# EPHA4 – Receptor protein-tyrosine kinase, Gallus gallus

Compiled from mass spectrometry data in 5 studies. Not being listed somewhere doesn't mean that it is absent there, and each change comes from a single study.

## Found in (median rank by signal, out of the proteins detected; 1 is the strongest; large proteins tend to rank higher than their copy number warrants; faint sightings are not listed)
  brain — no. 3000 of 6300 (1 study)
  midbrain — no. 3100 of 5800 (1 study)
  chondrogenic micromass culture — no. 3500 of 5900 (1 study)
  liver — no. 3400 of 5300 (1 study)

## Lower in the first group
  day 15 vs day 1 of chondrogenic culture, in chondrogenic micromass cultures from chicken embryonic limb bud chondroprogenitor cells: quantified only in Day 1 (n=3)
  day 6 vs day 1 of chondrogenic culture, in chondrogenic micromass cultures from chicken embryonic limb bud chondroprogenitor cells: 1.6x (n=3)

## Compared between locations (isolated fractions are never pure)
  migrasomes (collagen) vs cell body, in Gallus gallus embryo cells: 2.5x higher (n=3)
  migrasomes (trypsin) vs cell body, in Gallus gallus embryo cells: 2.3x higher (n=2)